# Caenorhabditis elegans HIG1 domain-containing protein (CELE_M05D6.5) [B7WN91]

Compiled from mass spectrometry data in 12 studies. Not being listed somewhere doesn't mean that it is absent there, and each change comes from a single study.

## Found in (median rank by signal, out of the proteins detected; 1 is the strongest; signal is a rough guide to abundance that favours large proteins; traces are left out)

young adult	no. 2000 of 5200 (2 studies, 990 to 3000)
whole body	no. 2100 of 5100 (4 studies, 1300 to 2700)
whole organism	no. 2100 of 4500 (3 studies, 2000 to 2500)
whole animal	no. 2500 of 6000 (1 study)

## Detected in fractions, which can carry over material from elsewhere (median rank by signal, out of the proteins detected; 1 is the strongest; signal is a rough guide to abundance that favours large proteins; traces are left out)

whole animal, polysomes	no. 510 of 2900 (1 study)

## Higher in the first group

polysome fraction of Caenorhabditis elegans; GCN1 mutant vs wild type, young: 1.9× (n=3)
soluble fraction of lysate from non-synchronized hsp-17 deletion Caenorhabditis elegans heated at 37 °C; added Hsp17 vs no added chaperone: 1.6× (n=4)

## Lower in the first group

insoluble protein aggregates from Caenorhabditis elegans; day 6 vs day 0, wild type: 1.8× (n=3)